## Sus scrofa Prenylcysteine oxidase 1 (PCYOX1)

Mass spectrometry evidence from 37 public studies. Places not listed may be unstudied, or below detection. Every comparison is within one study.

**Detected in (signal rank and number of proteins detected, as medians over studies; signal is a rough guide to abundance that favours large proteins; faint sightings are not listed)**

• pituitary gland — rank 160 of 6400 (1 study)
• anterior pituitary cells — rank 190 of 6400 (1 study)
• fermented sausage (Sus scrofa with Lactococcus lactis) — rank 250 of 1900 (1 study)
• bladder urothelium — rank 140 of 490 (1 study)
• breast — rank 310 of 2200 (1 study)
• pancreas — rank 550 of 6500 (2 studies, 450 to 650)
• ileum — rank 410 of 3300 (1 study)
• pancreatic ductal organoids — rank 670 of 8300 (1 study)
• distal colon — rank 420 of 3200 (1 study)
• blood plasma — rank 240 of 1000 (1 study)
• longissimus dorsi muscle — rank 600 of 5100 (1 study)
• stomach fundus — rank 420 of 2400 (1 study)
• skeletal muscle — rank 460 of 1900 (2 studies, 420 to 490)
• blood serum — rank 200 of 320 (1 study)
• oocytes — rank 460 of 1700 (1 study)
• glomerulus — rank 430 of 1400 (1 study)
• artery — rank 540 of 2100 (1 study)
• lung — rank 790 of 4200 (2 studies, 710 to 860)
• heart — rank 620 of 2400 (1 study)
• liver — rank 790 of 3700 (2 studies, 720 to 860)
• left atrium — rank 950 of 5200 (1 study)
• peripheral blood mononuclear cells — rank 710 of 2800 (1 study)
• caudate nucleus — rank 950 of 5100 (1 study)
• heart left ventricle — rank 670 of 2400 (2 studies, 670 to 680)
• lung — rank 950 of 4600 (1 study)
• right atrium — rank 1000 of 5200 (1 study)
• kidney — rank 900 of 3300 (1 study)
• left ventricle — rank 1100 of 5000 (1 study)
• lung lower lobe — rank 900 of 3200 (1 study)
• jejunum — rank 580 of 1300 (1 study)
• jejunum (Sus scrofa domesticus with Porcine epidemic diarrhea virus) — rank 570 of 1300 (1 study)
• lung upper lobe — rank 870 of 2900 (1 study)
• granulosa cells — rank 1000 of 3700 (2 studies, 370 to 1600)
• right ventricle — rank 1200 of 5000 (1 study)
• endometrium — rank 1200 of 5100 (1 study)
• IPEC-J2 cells — rank 800 of 2000 (1 study)
• airway leukocytes — rank 880 of 2400 (1 study)
• proximal colon — rank 1100 of 3500 (1 study)
• vocal fold — rank 760 of 1600 (1 study)
• heart — rank 770 of 1400 (1 study)
• IPEC-J2 cells (Sus scrofa with Salmonella enterica) — rank 950 of 2100 (1 study)
• cerebral cortex — rank 1400 of 4600 (1 study)
• jejunum — rank 1300 of 3500 (1 study)
• cecum — rank 1500 of 3500 (1 study)
• duodenum — rank 1600 of 3500 (1 study)

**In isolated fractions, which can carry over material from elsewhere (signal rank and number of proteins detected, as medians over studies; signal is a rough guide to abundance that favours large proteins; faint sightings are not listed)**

• gastric parietal cells, stimulation-associated vesicles — rank 450 of 2400 (1 study)
• artery, decellularized extracellular matrix — rank 460 of 2400 (1 study)

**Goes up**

• 6 months vs 0 months old, large-body Lijiang pigs, in longissimus dorsi muscle of large-body Lijiang pigs: 3.5× (n=3)
• 6 months vs 0 months old, small-body Lijiang pigs, in longissimus dorsi muscle of small-body Lijiang pigs: 2.8× (n=3)

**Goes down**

• abdominal sepsis with early APRV vs sham laparotomy, in blood plasma of female Yorkshire pigs depleted of abundant proteins, 36 h into the experiment: 1.9× (n=4)
• Duchenne muscular dystrophy model (DMD exon 52 deletion) vs wild type, in skeletal muscle (tibialis cranialis) of 3.5-month-old pigs: 2× (n=3)